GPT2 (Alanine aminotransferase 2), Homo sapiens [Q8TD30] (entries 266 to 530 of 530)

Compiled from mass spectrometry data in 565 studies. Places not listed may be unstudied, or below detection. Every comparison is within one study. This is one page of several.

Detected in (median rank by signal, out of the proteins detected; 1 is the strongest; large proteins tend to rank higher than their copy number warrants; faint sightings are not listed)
HFFF-TERT fibroblasts (Homo sapiens with Human betaherpesvirus 5); #3800 of 7000 (2 studies, 3500 to 4200)
ML-2 cells; #3500 of 5800 (1 study)
H460 cells; #3700 of 6500 (1 study)
MM.1S cells; #3700 of 6200 (4 studies, 1700 to 4900)
stem cell-derived cerebral organoids; #3500 of 5600 (1 study)
bone marrow plasma cells; #3600 of 5900 (1 study)
SK-MEL-28 cells; #4900 of 11000 (1 study)
metastatic pancreatic ductal adenocarcinoma tumor; #3900 of 7000 (1 study)
Jurkat cells; #4100 of 7500 (6 studies, 3000 to 4700)
A375R cells; #3600 of 5600 (1 study)
SEM cells; #4300 of 8100 (1 study)
ARPE-19 cells; #4300 of 8300 (1 study)
PLB-985 cells; #3700 of 5900 (1 study)
NCI-H1975 cells; #4300 of 7900 (1 study)
KURAMOCHI cells; #3400 of 5100 (1 study)
SK-MEL-2 cells; #3900 of 6600 (1 study)
OPM-2 cells; #4300 of 8100 (1 study)
NCI-H292 cells; #3700 of 6000 (1 study)
AC16 cells; #3900 of 6500 (2 studies)
OVCAR-3 cells; #4500 of 8700 (2 studies, 4400 to 4600)
urothelial cells; #4200 of 7500 (1 study)
CaOV3 cells; #3500 of 5000 (1 study)
double-positive cells; #3700 of 5800 (1 study)
SUM159PT cells; #3700 of 5600 (1 study)
urothelial cells (Homo sapiens with BK polyomavirus); #4200 of 7500 (1 study)
OCI-AML3 cells; #3500 of 5200 (2 studies, 2900 to 4100)
DKFZ-BT40 cells; #3700 of 5600 (1 study)
cultured cancer cells; #4500 of 8300 (1 study)
mesenchymal stem cells; #4100 of 6900 (2 studies, 4100 to 4200)
kidney tubular epithelial cells; #4800 of 9200 (1 study)
OV81.2 cells; #4300 of 7200 (1 study)
HPAC cells; #3900 of 6100 (1 study)
dermal fibroblasts; #3900 of 5900 (1 study)
A549 cells (Homo sapiens with Influenza A virus); #4800 of 8800 (2 studies, 3800 to 5700)
neurons; #3900 of 5800 (1 study)
U937 cells; #4300 of 6800 (2 studies, 3800 to 4800)
hTERT RPE-1 cells; #4600 of 7800 (2 studies, 4000 to 5200)
LM2 cells; #4400 of 7100 (1 study)
colon cancer cells; #4100 of 6100 (1 study)
MEL202 R625G-DEG cells; #4700 of 7900 (1 study)
Mono-Mac-6 cells; #4100 of 6000 (1 study)
kidney cortex; #4200 of 6200 (1 study)
bone marrow mesenchymal stem cells; #4500 of 7100 (1 study)
LPS141 cells; #4900 of 8200 (1 study)
GAMG cells; #4500 of 7000 (2 studies, 4000 to 5000)
MelJuSo cells; #4400 of 6700 (1 study)
medulloblastoma; #4600 of 7200 (1 study)
NCI-H2030 cells; #4400 of 6200 (1 study)
cervical squamous cell carcinoma cells; #4400 of 6300 (1 study)
liver metastasis; #4700 of 7000 (1 study)
A549 cells; #4900 of 7400 (9 studies, middle half 3300 to 5000)
pancreatic neuroendocrine neoplasm; #4800 of 7000 (1 study)
ovarian tumor; #5200 of 8100 (2 studies, 4600 to 5800)
lymphoma cell lines; #5600 of 9100 (1 study)
MCF7 and T47D cells; #5100 of 7400 (1 study)
LP-1 cells; #5300 of 8100 (1 study)
lentoid bodies; #6100 of 8700 (1 study)

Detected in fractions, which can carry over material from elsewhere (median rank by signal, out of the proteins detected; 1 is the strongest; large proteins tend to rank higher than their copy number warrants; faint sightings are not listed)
SH-SY5Y cells, mitochondria; #180 of 3000 (1 study)
U2OS cells, mitochondria; #390 of 2100 (1 study)
HEK293T cells, mitochondria; #450 of 2800 (3 studies, 380 to 680)
glioblastoma cells, mitochondria-associated membranes; #1300 of 7500 (1 study)
HEK293 cells, mitochondria; #880 of 3100 (4 studies, 260 to 1300)

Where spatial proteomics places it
mitochondrion; U2OS cells, Flp-In 293 cells, MRC-5 cells, HFFF2 cells, liver, HEK293 cells, SGBS adipocytes, THP-1 cells, CFBE41o- cells

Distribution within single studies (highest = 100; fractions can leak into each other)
endometrium cancer cell lines 100, ovary cancer cell lines 62, autonomic ganglia cancer cell lines 60, stomach cancer cell lines 58, down to skin cancer cell lines 22
HCC1937 cells 100, HCC1187 cells 86, SK-BR-3 cells 70, HCC1954 cells 63, down to MCF7 cells 36
HCC1419 cells 100, BT-20 cells 35, HCC38 cells 31, SUM149PT cells 27, down to MDA-MB-157 cells 15
SUM185PE cells 100, HCC2157 cells 65, MDA-MB-468 cells 49, HCC1937 cells 40, down to MDA-MB-231 cells 21
induced pluripotent stem cells 100, embryoid bodies 63, foreskin fibroblasts 38
embryonic stem cells 100, embryoid bodies 65, foreskin fibroblasts 54
embryonic stem cells 100, embryoid bodies 57, foreskin fibroblasts 43
KG-1a cells 100, HL-60 cells 46, NB4 cells 46, MV4-11 cells 33, down to SIG-M5 cells 1
ALL-PO cells 100, P30-OHKUBO cells 97, Kasumi-9 cells 97, Kasumi-10 cells 93, down to HPB-ALL cells 14
SU.86.86 cells 100, KYSE-270 cells 64, COR-L24 cells 30, TT cells 2
induced pluripotent stem cells 100, iPSC-derived endothelial cells 9, HUVEC 2
HepG2 cells 100, HuH-6 cells 17, PLC/PRF/5 cells 13, Hep3B cells 9, down to SNU-387 cells 1
BLM cells 100, A431 cells 95, SK-MEL-147 cells 94, NCI-H1975 cells 57, down to K562 cells 25
SW1990 cells 100, MIA PaCa-2 cells 84, Panc 10.05 cells 55, HPAC cells 39, down to PANC-1 cells 8
HepG2 cells 100, LNCaP cells 46, MCF7 cells 20, RKO cells 11, down to K562 cells 1
HepG2 cells 100, Huh-6 cells 17, PLC/PRF/5 cells 13, PH5CM-LTb1 cells 10, down to SNU-387 cells 1
GIN28 cells 100, astrocytes 55, GIN8 cells 42
GIN28 cells membranes 100, GIN8 cells membranes 54, astrocytes membranes 47
fractions of neural stem cells: cytosol 100, whole 90, nucleus 37
fractions of HEK293T cells: whole 100, microsomes 25, REEP5-positive ER membrane vesicles 17
fractions of HEK293T cells: whole 100, SEC61b-positive ER membrane vesicles 41, microsomes 28

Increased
human 22Rv1 prostate cancer cells vs human RWPE-1 benign prostate epithelial cells; 22Rv1 prostate cancer cells vs benign RWPE-1 cells, both in MEM: 4.4x (n=3)
human A431 epidermoid carcinoma cells; gefitinib (48 h) vs untreated, both with BCL6 siRNA: 1.4x (n=3)
human A549 lung epithelial cells carrying an ISG15-promoter Renilla reporter (AIR cells); IFN-beta deltaS13 10x vs mock: 2.6x (n=3)
differentiated polarized monolayers of human ARPE-19 cells; LPS (24 h) vs untreated: 1.8x (n=3)
human C3A hepatocellular carcinoma cells; 3D culture vs 2D culture: 1.9x (n=3)
human Calu-3 lung adenocarcinoma cells; alpha variant SARS-CoV-2 (3 days) vs not infected: 1.4x (n=3)
human Calu-3 lung adenocarcinoma cells; alpha variant SARS-CoV-2 (7 days) vs not infected: 1.3x (n=3)
human cultured cells; cysteine vs untreated: 2x (n=3)
adipocytes differentiated in culture from stromal vascular fraction cells of human subcutaneous adipose tissue; rosiglitazone vs solvent control: 10x (n=7)
human HCT116 cells with auxin-inducible degron-tagged UPF1; auxin-induced UPF1 depletion (15 h) vs DMSO: 1.9x (n=5)
human HCT116 cells with auxin-inducible degron-tagged UPF1; auxin-induced UPF1 depletion (18 h) vs DMSO: 2.1x (n=5)
human HCT116 cells with auxin-inducible degron-tagged UPF1; auxin-induced UPF1 depletion (24 h) vs DMSO: 2x (n=4)
human HEK293 cells; MRPS27 knockout vs wild type: 1.6x (n=4)
human HEK293 cells; Tim8b knockout vs wild type, both untreated: 1.6x (n=3)
mitochondria isolated from human HEK293 cells; YME1L siRNA vs control siRNA, in wild type: 1.6x (n=3)
human HEK293 wild-type cells; hypoxia (1% O2, 1 week) vs normoxia (21% O2): 1.8x (n=3)
human HEK cells with inducible His-tagged SPG7; doxycycline-induced SPG7 E409Q vs uninduced (DMSO): 1.8x (n=5)
human HEK293T cells; DMAC1 knockout vs wild type: 1.6x (n=3)
human HEK293T cells; NDUFA8 knockout vs wild type: 2.1x (n=3)
human HEK293T cells; NDUFAF4 knockout vs wild type: 2x (n=3)
human HEK293T cells; NDUFB3 knockout vs wild type: 2x (n=3); this study has 2 more such comparisons
human Hep3B hepatoma cells with endogenous PNPLA3 (HiBiT-tagged); PNPLA3-I148M vs wild-type PNPLA3: 1.4x (n=8)
human induced pluripotent stem cells undergoing hepatogenic differentiation; day 20 of HC3X differentiation vs day 0 undifferentiated: 6.1x (n=4)
3D spheroids of primary human hepatocytes; serum-free substitute vs fetal bovine serum at seeding, 1 week culture: 2.3x (n=4)
human HT-1080 cells; NCGC-6782 (1 µM, 24 h) vs DMSO: 1.5x (n=4)
human Huh7 cells; 10 µM DUBTAC A1 (48 h) vs DMSO: 1.7x (n=3)
human IMR-32 neuroblastoma cells stably transduced with shRNA lentivirus; PHLDA1 silencing vs control shRNA: 2.1x (n=5)
proliferative early-passage human IMR90 lung fibroblasts; serum starvation (0.01% FBS, 1 day) vs complete medium: 2.9x (n=3)
induced hepatocytes differentiated from human iPSCs in culture vs human induced pluripotent stem cells; induced hepatocytes vs iPSCs, both control: 1.6x (n=5)
day-12 induced neurons derived from human H9 embryonic stem cells; CCPG1 loss added to FAM134A/B/C and TEX264 quadruple knockout (quintuple vs quadruple knockout): 1.3x (n=3)
human induced pluripotent stem cells 201B7 vs human dermal fibroblasts HDF1388 in culture; iPSC 201B7 vs parental dermal fibroblasts: 5.9x (n=3)
human NGN3-inducible iPSC-derived neurons (NGN3m line) differentiated in culture; day 5 vs day 3 of doxycycline-induced NGN3 differentiation: 2.1x (n=3)
human Ff-I01 iPSCs differentiated into hepatocyte-like cells in 2D culture; day 9 of differentiation vs day 0 iPSCs: 1.5x (n=3)
human Ff-I01 iPSCs differentiated into hepatocyte-like cells in 2D culture; day 11 of differentiation vs day 0 iPSCs: 2.6x (n=3)
human Ff-I01 iPSCs differentiated into hepatocyte-like cells in 2D culture; day 13 of differentiation vs day 0 iPSCs: 3.2x (n=3)
human Ff-I01 iPSCs differentiated into hepatocyte-like cells in 2D culture; day 17 of differentiation vs day 0 iPSCs: 12x (n=2)
human Ff-I01 iPSCs differentiated into hepatocyte-like cells in 2D culture; day 21 of differentiation vs day 0 iPSCs: 5.7x (n=3)
human K029A melanoma cells; chronic BRAF-inhibitor resistant vs parental, both DMSO-treated: 2.7x (n=3)
human KASUMI-2 acute lymphoblastic leukemia cells; triciribine (24 h) vs DMSO (24 h): 1.3x (n=4)
human LNCaP prostate cancer cells vs human RWPE-1 benign prostate epithelial cells; LNCaP prostate cancer cells vs benign RWPE-1 cells, both in MEM: 7.5x (n=3)
early-stage non-small cell lung cancer tumours; large cell neuroendocrine carcinoma vs adenocarcinoma: 1.6x (n=10)
human LX-2 hepatic stellate cell line lysates; TGF-β1 vs untreated: 1.5x (n=6)
human MCF7 breast cancer cells; long-term estrogen-deprived (LTED) vs parental, both serum-starved and unstimulated: 2x (n=3)
human MCF7 breast cancer cells; tamoxifen-resistant (TAMR) cells with 4-hydroxytamoxifen vs parental cells in normal medium: 1.8x (n=3)
human MIA PaCa-2 pancreatic cancer cells; JPH203 vs untreated: 1.3x (n=3)
human MM.1S multiple myeloma cells; E14 (1 µM, 18 h) vs DMSO: 1.5x (n=4)
human MO3.13 oligodendroglial cell line; PMA vs untreated: 1.5x (n=3)
human NCI-H1944 lung adenocarcinoma cells; IFN-γ (48 h) vs no IFN-γ, both with PTP4A1 siRNA: 1.3x (n=3)
human OCI-Ly8 diffuse large B cell lymphoma cells; EZH2 inhibitor vs DMSO: 2.1x (n=4)
human OCI-Ly8 diffuse large B cell lymphoma cells; DOT1L inhibitor plus EZH2 inhibitor vs DMSO: 1.6x (n=4)
human P12-ICHIKAWA T-cell acute lymphoblastic leukemia cells; triciribine (6 h) vs DMSO (6 h): 1.5x (n=4)
human P12-ICHIKAWA T-cell acute lymphoblastic leukemia cells; triciribine (24 h) vs DMSO (24 h): 1.7x (n=4)
human PANC-1 pancreatic cancer cells; RMC-7977 (168 h) vs DMSO: 1.5x (n=3)
human PC-3 prostate cancer cells; β-boswellic acid (50 µM, 48 h) vs untreated: 1.6x (n=3)
human ReNcell neural stem cells differentiated into neurons; day 8 vs day 0 of neuronal induction, 2D culture: 2.1x (n=2)
human ReNcell neural stem cells differentiated into neurons; day 18 vs day 0 of neuronal induction, 2D culture: 2.2x (n=2)
human ReNcell neural stem cells differentiated into neurons; day 3 vs day 0 of neuronal induction, 3D culture: 1.8x (n=2)
human ReNcell neural stem cells differentiated into neurons; day 8 vs day 0 of neuronal induction, 3D culture: 2.4x (n=2)
human ReNcell neural stem cells differentiated into neurons; day 18 vs day 0 of neuronal induction, 3D culture: 2.2x (n=2)
in vitro differentiated human SGBS adipocytes; rosiglitazone vs DMSO (4 days): 1.8x (n=4)
in vitro differentiated human SGBS adipocytes; 10 µM TBBPA vs DMSO (4 days): 1.5x (n=4)
in vitro differentiated human SGBS adipocytes; 10 µM TBBPS vs DMSO (4 days): 2.1x (n=4)
in vitro differentiated human SGBS adipocytes; 10 µM TCBPS vs DMSO (4 days): 1.8x (n=4); this study has 3 more such comparisons
vastus lateralis skeletal muscle of adult men; long-term endurance training vs untrained, in men: 1.5x (n=9)
human SK-MEL-2 melanoma cells; CDS2 knockout vs control sgRNA: 1.6x (n=4)
patient-derived SU-DIPGXIII diffuse midline glioma cells; FB23-2 (8 µM, 24 h) vs DMSO: 1.5x (n=3)
human SW620 colorectal adenocarcinoma cells vs human SW480 colorectal adenocarcinoma cells; SW620 vs SW480 cells: 2.6x (n=3)
in vitro stimulated primary human T cells; chronic vs acute stimulation at day 6: 3.1x (n=3)
in vitro stimulated primary human T cells; chronic vs acute stimulation at day 8: 5.9x (n=3)
human THP-1 monocytic cells; 40 nM bis-HTE-dd-cGAMP for 18 h vs untreated: 1.5x (n=4)
human thymus tissue; type B3 thymoma vs type A thymoma: quantified only in thymoma B3 (n=5)
human U-2 OS osteosarcoma cells; CPSF6 knockdown vs non-silencing control, both at 37 °C: 4.7x (n=4)
human U-2 OS osteosarcoma cells; CPSF6 knockdown vs non-silencing control, both at 32 °C: 3.7x (n=4)
human U-2 OS osteosarcoma cells; CPSF6 knockdown vs non-silencing control, both at 39 °C: 3x (n=4)
human U2OS cells; Bardoxolone vs DMSO: 1.5x (n=4)
human VCaP prostate cancer cells after 2 days in hormone-deprived medium; 1 nM R1881 for 14 h vs DMSO: 3.2x (n=3)

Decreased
human 22Rv1 prostate cancer cells expressing CRISPRi; PTGES3 CRISPRi knockdown vs control sgRNA: 1.5x (n=3)
BRAF-inhibitor-resistant human A375R melanoma cells selected with PLX4032; CR-1-31-B (10 nM, 36 h) vs DMSO: 1.6x (n=4)
human A549 lung carcinoma cells; cisplatin vs dimethylformamide vehicle: 1.7x (n=5)
human A549-ACE2 cells; SARS-CoV-2 infection (24 h) vs uninfected: 1.4x (n=2)
brain organoids derived from human induced pluripotent stem cells; prototypic OROV BeAn infection vs mock: 2.4x (n=3)
human cerebral organoids derived from stem cells; day 25 vs day 0 of differentiation: 1.8x (n=4)
human cerebral organoids derived from stem cells; day 43 vs day 0 of differentiation: 1.7x (n=4)
human cerebral organoids derived from stem cells; day 70 vs day 0 of differentiation: 1.9x (n=4)
human cerebral organoids derived from stem cells; day 120 vs day 0 of differentiation: 1.9x (n=4)
10-week cortical organoids differentiated from human induced pluripotent stem cells vs human induced pluripotent stem cells (UCLiOO017-A-1 line); cortical organoids (IDMA medium) vs undifferentiated iPSCs: 2x (n=3)
cultured human cells; covalent PIN1 inhibitor CL71 vs DMSO: 1.3x (n=2)
cultured human cells (FamC set); Torin vs DMSO: 1.3x (n=4)
embryoid bodies differentiated from human hi12 iPSCs vs human hi12 induced pluripotent stem cells; embryoid bodies vs iPSCs: 1.6x (n=3)
embryoid bodies differentiated from human H9 embryonic stem cells vs human H9 embryonic stem cells; embryoid body differentiation vs undifferentiated stem cells: 1.6x (n=3)
embryoid bodies differentiated from human HS980 embryonic stem cells vs human HS980 embryonic stem cells; embryoid body differentiation vs undifferentiated stem cells: 1.8x (n=3)
microdissected parenchymal regions of pancreas from pancreatic ductal adenocarcinoma patients; neoplastic parenchyma vs histologically healthy acinar parenchyma: 3.2x (n=9)
human GSC456 glioblastoma stem cells; YRDC knockdown vs control knockdown, both in high threonine medium: 1.4x (n=4)
human HCT116 colorectal cancer cells; BRG1 knockout after 8 months vs early time point: 1.4x (n=2)
human HCT116 colorectal cancer cells; CSC-enriched spheroids in serum-free 3D culture vs adherent parental cells in serum-containing medium: 3.9x (n=3)
human HEK293 cells; COX6B1 knockout vs wild type: 2.3x (n=3)
human HEK293 cells; AOX expression in COX6B1 knockout vs COX6B1 knockout: 2.2x (n=3)
human HEK293T cells; chronic heat stress 39 °C for 4 days vs 37 °C, wild type: 1.7x (n=3)
human HEK293T cells; chronic heat stress 39 °C for 1 day vs 37 °C, Hsp90α knockout: 2x (n=3)
human HEK293T cells; chronic heat stress 39 °C for 4 days vs 37 °C, Hsp90α knockout: 1.9x (n=3)
human HEK293T cells; chronic heat stress 39 °C for 1 day vs 37 °C, Hsp90β knockout: 1.7x (n=3)
lysosomes purified from human HEK293T cells; LYSET knockout vs wild type: 2.1x (n=3)
immature hepatocytes (day 16 of differentiation) derived from human embryonic stem cells; HNF4A DNA-binding domain deletion vs wild type, at day 16: 2.9x (n=4)
human HFFF-TERT telomerase-immortalised foreskin fibroblasts; MVA infection with cytosine arabinoside (18 h) vs mock-infected: 1.8x (n=2)
human HL-60 acute myeloid leukemia cells; venetoclax-azacitidine resistant subline vs parental: 2.4x (n=4)
human HMC3 microglial cells; narciclasine (24 h) vs DMSO: 1.8x (n=3)
human HT-1080 fibrosarcoma cells; elesclomol with CuCl2 vs vehicle (DMSO): 1.6x (n=3)
human hiPSC-derived Ngn2-induced neurons vs human hiPSCs; Ngn2-induced neurons (18 days) vs hiPSCs: 7.6x (n=2)
H9 human embryonic stem cells differentiating into induced neurons by NGN2 induction; day 2 vs day 0 of neuronal differentiation: 1.8x (n=2)
H9 human embryonic stem cells differentiating into induced neurons by NGN2 induction; day 4 vs day 0 of neuronal differentiation: 3.2x (n=2)
H9 human embryonic stem cells differentiating into induced neurons by NGN2 induction; day 6 vs day 0 of neuronal differentiation: 2.5x (n=2)
H9 human embryonic stem cells differentiating into induced neurons by NGN2 induction; day 8 vs day 0 of neuronal differentiation: 2.5x (n=2); this study has 2 more such comparisons
human iPSC-derived NGN2-induced glial-free excitatory neurons (igNeurons) differentiated from iPSCs; 9 days of differentiation vs undifferentiated iPSCs: 5.6x (n=3)
human iPSC-derived NGN2-induced glial-free excitatory neurons (igNeurons) differentiated from iPSCs; day 40 neurons vs undifferentiated iPSCs: 18x (n=3)
human iPSC-derived cells carrying doxycycline-inducible NGN2, cultured feeder-free; day 7 of neuronal induction vs undifferentiated iPSCs: 1.9x (n=3)
human iPSC-derived endothelial cells vs human induced pluripotent stem cells; iPSC-derived endothelial cells (day 21) vs undifferentiated iPSCs: 8.2x (n=3)
human induced pluripotent stem cells differentiated into keratinocytes in culture; day 17 of differentiation vs day 0: 5.9x (n=5)
human KOLF2.1J iPSCs differentiated into neurons in culture; day 3 of neuronal differentiation vs undifferentiated iPSCs: 2.2x (n=5)
human KOLF2.1J iPSCs differentiated into neurons in culture; day 10 of neuronal differentiation vs undifferentiated iPSCs: 1.5x (n=5)
human KOLF2.1J iPSCs differentiated into neurons in culture; day 14 of neuronal differentiation vs undifferentiated iPSCs: 1.6x (n=5)
human KOLF2.1J iPSCs differentiated into neurons in culture; day 21 of neuronal differentiation vs undifferentiated iPSCs: 2.5x (n=5)
human KOLF2.1J iPSCs differentiated into neurons in culture; day 28 of neuronal differentiation vs undifferentiated iPSCs: 2.1x (n=5)
human NGN3-inducible iPSC-derived neurons (NGN3m line) differentiated in culture; day 3 vs day 0 of doxycycline-induced NGN3 differentiation: 2.2x (n=3)
human iPSC-derived (KOLF2.1J) neurons differentiated for 21 days; H1N1 (MOI 5, 5 days) vs mock infection: 2x (n=3)
human iPSC-derived (KOLF2.1J) neurons differentiated for 21 days; HSV-1 (MOI 0.1, 5 days) vs mock infection: 2.3x (n=3)
human iPSC-derived (KOLF2.1J) neurons differentiated for 21 days; HSV-1 (MOI 1, 5 days) vs mock infection: 2x (n=3)
human K562 leukemia cells; CDS2 knockout vs control sgRNA: 2.1x (n=4)
RIPA-soluble protein fraction of human liver tissue; severe alcohol-related hepatitis vs healthy liver: 2.3x (n=11)
RIPA-soluble protein fraction of human liver tissue; alcohol-related cirrhosis vs healthy liver: 2x (n=11)
distant normal liver tissue (>5 cm from tumour edge) of hepatocellular carcinoma patients; recurrence vs non-recurrence of hepatocellular carcinoma: 2.7x (n=3)
human LUHMES cells differentiated towards neurons in culture; day 15 of differentiation vs day 0, wild type: 1.8x (n=3)
human MCF10A cells; TGF-β1 (10 days) vs untreated: 1.5x (n=2)
human MDA-MB-231 triple-negative breast cancer cells; radioresistant vs parental (radiosensitive): 4.9x (n=3)
human MKL-1 Merkel cell carcinoma cells; TA shRNA knockdown vs wild type (10 days): 1.5x (n=3)
human MOLM-14 acute myeloid leukemia cells; crenolanib plus HPI-1 combination vs DMSO control: 1.4x (n=3)
3D neural stem cell spheroids derived from human SBAD2 iPSCs by neural induction vs human SBAD2 induced pluripotent stem cells; day 21 neural stem cells vs day 0 iPSCs: quantified only in hiPSC D0 (n=5)
formalin-fixed paraffin-embedded pancreas tissue from people; pancreatoblastoma vs normal: 1.9x (n=9)
human PaTu-8902 pancreatic cancer cells; 500 nM brequinar (7 days) vs DMSO: 1.3x (n=3)
human PaTu-8902 pancreatic cancer cells; 5 uM brequinar (7 days) vs DMSO: 1.7x (n=3)
human RD embryonal rhabdomyosarcoma cells; STAU1 knockdown vs control: 2.6x (n=3)
human RKO colon carcinoma cells; vemurafenib-resistant vs vemurafenib-sensitive parental cells: 3x (n=7)
human SEM B-cell acute lymphoblastic leukemia cells carrying an auxin-inducible degron on CTCF; CTCF degradation by IAA (48 h) vs untreated: 1.5x (n=3)
human SH-SY5Y neuroblastoma cells; differentiated vs undifferentiated, wild type: 2x (n=3)
human SH-SY5Y neuroblastoma cells; retinoic acid then retinoic acid plus TPA in 10% FBS for 6 days vs undifferentiated: 2x (n=3)
human SH-SY5Y neuroblastoma cells; differentiation for 10 days vs undifferentiated, wild type: 2x (n=3)
human SU-DHL-6 diffuse large B cell lymphoma cells; DOT1L inhibitor plus EZH2 inhibitor vs DMSO: 1.6x (n=4)
PMA-differentiated human THP-1 macrophages vs human THP-1 cells; PMA-differentiated M0 macrophages vs undifferentiated THP-1 monocytes: quantified only in THP-1 monocytes (n=3)
human naive pluripotent stem cells differentiated in 2D culture toward trophectoderm; 2% DMSO vs N2B27 medium without DMSO: 2.6x
trophoblast organoids derived from human trophoblast stem cells; BAP1 overexpression vs control: 2x (n=3)
human U1 promonocytic cells latently infected with HIV-1; prostratin vs untreated: 1.9x (n=3)
human U1 promonocytic cells latently infected with HIV-1; DON plus prostratin vs untreated: 1.5x (n=3)
human U937 promonocytic cells; prostratin vs untreated: 1.4x (n=3)
human WaGa Merkel cell carcinoma cells; TA shRNA knockdown vs wild type (10 days): 2.4x (n=3)

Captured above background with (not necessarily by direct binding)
streptavidin pull-downs of biotin-labelled proteins from human HEK293 cells expressing mitochondrial matrix-targeted APEX2; MTS-APEX2 labelling pull-down vs negative control: quantified only in MTS-APEX2 (n=3)
anti-ADAR1 pull-downs from human Flp-In T-REx 293 cells vs anti-IgG pull-downs from human Flp-In T-REx 293 cells; anti-ADAR1 IP vs IgG IP: quantified only in ADAR1 IP (n=6)
antibody-guided proximity-labeling pull-downs from human HEK293T cells; anti-SSBP1 antibody vs control IgG: quantified only in SSBP1 antibody (n=3)
antibody-guided proximity-labeling pull-downs from human HEK293T cells; anti-TOMM20 antibody vs control IgG: 9.2x (n=3)
human 293T cells; organic solvent extraction of cross-linked nucleic acid-protein complexes vs total cell lysate: 4.7x (n=3)
anti-His pull-downs from human HEK293T Flp-In T-REx cells after DSP cross-linking and digitonin lysis; AFG3L2-His pull-down vs cells without His-tagged bait: 3.1x (n=4)
anti-His pull-downs from human HEK293T Flp-In T-REx cells after DSP cross-linking and digitonin lysis; AFG3L2 E408Q-His pull-down vs cells without His-tagged bait: 2.8x (n=4)

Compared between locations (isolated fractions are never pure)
Homo sapiens; primary adipocytes vs stromal vascular fraction: 3.8x higher (n=7)
Homo sapiens; fibroblasts vs iPSCs: 2.6x lower (n=3)
Homo sapiens; foreskin fibroblasts vs H9 embryonic stem cells: 1.8x lower (n=3)
Homo sapiens; foreskin fibroblasts vs HS980 embryonic stem cells: 2.3x lower (n=3)
human HEK293T cells expressing cleavable epitope-tagged REEP5; microsomes vs cell lysate: 4.1x lower (n=3)
human HEK293T cells expressing cleavable epitope-tagged SEC61b; microsomes vs cell lysate: 3.5x lower (n=3)
Homo sapiens; HepG2 cells vs PH5CH hepatocytes: 17x higher (n=3)
Homo sapiens; HUVECs vs iPSCs: 33x lower (n=3)
Homo sapiens; hiPS cells vs HEK293 cells, both carrying inducible KRAB-dCas9: 9.5x higher (n=3)
Homo sapiens; KURAMOCHI vs OVSAHO cells: 1.9x lower (n=6)
sorted cells of the IDH1-mutant astrocytoma-derived line LGG275 after growth factor withdrawal; CD44-negative GLAST-negative oligodendrocyte-like cells vs CD44-positive GLAST-positive astrocyte-like cells: 2.4x lower (n=3)
human neural stem cells; nucleus vs whole cell input: 2.4x lower (n=4)
human neural stem cells; nucleus vs cytosol: 2.7x lower (n=4)
Homo sapiens; hSYN1::dTomato+ neurons vs SOX2::EGFP+ progenitors at day 40: 1.7x lower (n=3)
Homo sapiens; hSYN1::dTomato+ neurons vs SOX2::EGFP+ progenitors at day 60: 1.6x lower (n=3)
Homo sapiens; hSYN1::dTomato+ neurons vs SOX2::EGFP+ progenitors at day 90: 1.6x lower (n=3)
Homo sapiens; islets vs exocrine tissue, non-pregnant: 4x lower (n=6)
Homo sapiens; PC3 vs 22RV1 cells, both vehicle controls in full medium: 2.7x lower (n=2)
Homo sapiens; RKO cells vs iPSCs: 1.4x lower (n=3)
Homo sapiens skeletal muscle; type II vs type I fibers, before training: 2.1x lower (n=12)
Homo sapiens; fibroblast-like synoviocytes vs mesenchymal stromal cells: 11x lower (n=5)